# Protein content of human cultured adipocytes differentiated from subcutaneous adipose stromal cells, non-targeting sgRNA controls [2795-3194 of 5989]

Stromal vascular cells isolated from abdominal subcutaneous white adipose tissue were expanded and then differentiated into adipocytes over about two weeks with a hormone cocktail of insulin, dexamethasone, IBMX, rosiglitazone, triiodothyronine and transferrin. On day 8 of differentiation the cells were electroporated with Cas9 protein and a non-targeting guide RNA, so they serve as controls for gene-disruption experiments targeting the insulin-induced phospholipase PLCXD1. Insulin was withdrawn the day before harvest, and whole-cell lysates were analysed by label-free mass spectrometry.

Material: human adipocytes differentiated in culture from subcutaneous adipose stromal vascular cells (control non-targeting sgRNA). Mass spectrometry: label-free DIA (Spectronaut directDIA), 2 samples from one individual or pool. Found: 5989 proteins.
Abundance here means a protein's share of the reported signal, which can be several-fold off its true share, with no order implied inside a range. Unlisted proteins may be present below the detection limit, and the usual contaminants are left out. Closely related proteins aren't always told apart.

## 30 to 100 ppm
AAAS; AACS; ABCA1; ABCB8; ABHD17B; ACOT8; AFG3L2; AHCTF1; AHNAK2; AKT1; AKT1S1; ALDH1A3; ALDOC; ALPL; AMPH; ANKMY2; ANKRD17; ANTXR2; APIP; APPL1; ARHGAP5; ARHGEF2; ARMC9; ARMCX1; ASCC3; ASMTL; ATG101; ATG12.
ATL1; ATP11C; ATP13A1; ATP2C1; ATP6V1F; ATPAF2; BCAT1; BCKDK; BCL2; BMP1; BOP1; CAB39L; CACYBP; CALCOCO1; CAP2; CARS2; CASP1; CASP4; CBL; CCZ1B/CCZ1; CD151; CDC23; CDK9; CEBPB; CEBPZOS; CELF1; CFD; CHPF2.
CIRBP; CLCC1; CLDN11; CLIC2; CLIP2; COG3; COQ6; COQ8A; CORO7; COX18; COX20; CPSF1; CPT1A; CRELD2; CSNK2B; CTCF; CTPS2; CTSF; CUL5; CXorf38; DCAF8; DDHD1; DDX21; DDX56; DENND4C; DFFA; DHX29; DHX57.
DIP2B; DIS3; DIS3L2; DPP9; DPYD; DRG2; DVL2; DYNC2H1; DYNLRB1; EDEM3; EDIL3; EFTUD2; EHBP1; EHHADH; EIF1AD; EIF2B1; EIF2B5; ELMOD2; EMC1; EMC2; EMC7; EMC8; EML4; ENDOD1; ENDOG; EPHB4; ERCC1; ERGIC3.
EXOC3; EXOC8; FAM171A1; FASTKD2; FBXW9; FOXRED1; FRMD6; FUCA2; FUT8; FYCO1; G6PD; GALNT1; GALNT5; GDAP2; GFER; GK/GK3; GLUD2; GOLGA4; GOLM2; GOLPH3L; GOPC; GPR107; GPT2; GSTM5; H2BC18/H2BC9; HEATR5A; HECTD1; HERC1.
HGS; HINT2; HMG20A; HMGB2; HNRNPA0; HNRNPLL; HOOK3; HSPE1-MOB4; HSPG2; IDI1; IGBP1; IPO13; IPO8; IQSEC1; ITGA11; KANK2; KDM1A; KIAA2013; KIF13A; KIFAP3; KLC2; L2HGDH; LAIR1; LAMB1; LAMTOR3; LARP4B; LARS2; LCMT1.
LEMD3; LIMK2; LMNB1; LMO7; LONP1; LPCAT1; LRCH3; LRRC47; LYPLA1; LYRM4; MAN1A1; MARCO; MCMBP; ME3; MEAK7; MECP2; MED15; MED23; MEDAG; MFAP1; MFF; MGAT1; MGST2; MIA2; MICOS10; MICU1; MID1IP1; MIPEP.
MLYCD; MMP24OS; MPDZ; MPP1; MRM3; MRPL3; MRPL38; MRPL41; MRPL50; MRPS24; MRPS26; MRPS30; MRPS9; MTARC1; MTR; MYD88; NAPRT; NAT14; NDE1; NDRG3; NDUFA3; NDUFAF7; NDUFB3; NDUFS7; NELFE; NOP16; NRP1; NSUN2.
NUBPL; NUP133; NXN; OGT; ORMDL2; OSBPL11; OXA1L; OXCT1; PALLD; PANK4; PCDHGC3; PDK2; PDPR; PEA15; PEAK1; PELO; PEX3; PHLDB1; PHYHD1; PIGU; PIK3R4; PIP5K1C; PLCB3; PLXNA1; PNPLA4; POGLUT1; POLR2B; POLR2E.
POLR2L; POMGNT2; PPIE; PPIH; PPIL1; PPP1R8; PPP4R1; PPP6R2; PREB; PRKAR2A; PRRC2A; PSMG2; PSMG3; PTDSS2; PTGES2; PTPRG; PTPRM; PTX3; PWP1; PXMP2; PYCR3; PYGM; QRICH1; RAB8A; RABGAP1; RAI14; RALGAPB; RBM26.
REEP6; RELA; RELCH; RILPL1; RING1; RMC1; RNF123; RNF167; RPA1; RPL7L1; RPS27; RPS28; RPS6KB1; RRBP1; RRM2B; SCAF8; SCFD2; SCRN3; SDF2L1; SEPTIN8; SERINC1; SETD3; SF1; SF3B5; SH3KBP1; SH3KBP1; SIRPA; SLC25A13.
SLC25A16; SLC25A46; SLC35B1; SLC39A7; SLC4A7; SLC9A9; SMAD4; SMARCC2; SMC1A; SNX8; SOS1; SQLE; SRA1; SRP68; SRPX2; SRSF5; SRXN1; ST3GAL1; STAT5B; STK38L; TANGO2; TAOK3; TBC1D13; TBC1D24; TBCK; TCERG1; TENM4; TFE3.
TGFBRAP1; THOC2; THRSP; TIMM21; TIMM8A; TIMM8B; TMEM161A; TMEM165; TMEM214; TMEM30A; TMEM35A; TMEM63A; TMEM65; TMEM87A; TMLHE; TMOD3; TOMM5; TRAPPC11; TREX1; TRIM26; TRIM65; TRIO; TRIOBP; TRIR; TRPM4; TSC2; TSR1; TTC39C.
TUSC3; TXLNG; UBAC1; UBE2G2; UBE3A; UBFD1; UBQLN1; UCKL1; UEVLD; UFL1; UNC45A; UQCC3; USP10; USP19; USP25; USP3; USP40; UTRN; UVRAG; VASP; VPS11; VPS13D; VPS33B; VPS35L; VPS51; VPS53; WASHC2A; WDR36.
WDR47; WDR81; WIPI2; WLS; XPO5; YBX1; YY1; ZNF207.